RHTO_00948 Alpha/beta hydrolase, epoxide hydrolase-like protein, Rhodotorula toruloides

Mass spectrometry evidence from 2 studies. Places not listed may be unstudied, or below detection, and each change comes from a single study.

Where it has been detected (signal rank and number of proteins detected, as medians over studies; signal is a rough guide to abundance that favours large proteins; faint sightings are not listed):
cultured cells | rank 1800 of 3100 (1 study)

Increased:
Rhodotorula toruloides CBS 14 cells grown in batch bioreactor cultures under nitrogen limitation; xylose vs glucose as sole carbon source: 2.3-fold (n=3)
Rhodotorula toruloides cells grown on xylose in batch bioreactors; 120 h stationary phase vs 48 h exponential phase: 1.8-fold (n=3)
Rhodotorula toruloides cells grown on xylose in batch bioreactors; 168 h late stationary phase vs 48 h exponential phase: 2.3-fold (n=3)

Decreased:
Rhodotorula toruloides cells grown on xylose in batch bioreactors; adapted strain with 20 mmol/L H2O2 (171 h) vs parental strain without H2O2 (168 h), both in late stationary phase: 1.8-fold (n=3)